ZMO1806 – Acetyltransferase, Zymomonas mobilis

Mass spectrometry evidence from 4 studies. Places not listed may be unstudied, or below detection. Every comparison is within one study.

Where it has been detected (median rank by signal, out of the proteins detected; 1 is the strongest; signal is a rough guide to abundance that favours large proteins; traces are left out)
cultured cells; rank 1100 of 1600 (2 studies)

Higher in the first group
cell pellets of Zymomonas mobilis ZM4 expressing Caulobacter crescentus glycosyl hydrolase GH3; cellobiose-adapted growth vs glucose growth: 2.3-fold (n=3)
cell pellets of Zymomonas mobilis ZM4 expressing Caulobacter crescentus glycosyl hydrolase GH3; sucrose-adapted growth vs glucose growth: 1.5-fold (n=3)
Zymomonas mobilis ZM4 cultures grown anaerobically; 100% hydrolysate vs minimal medium: 2.7-fold (n=3)
Zymomonas mobilis ZM4 cultures grown anaerobically; 0.3 M ethanol vs untreated minimal medium: 1.5-fold (n=3)
Zymomonas mobilis ZM4 cultures grown anaerobically; 0.6 M ethanol vs untreated minimal medium: 1.6-fold (n=3)
Zymomonas mobilis ZM4 cultures grown anaerobically; 0.8 M ethanol vs untreated minimal medium: 1.6-fold (n=3)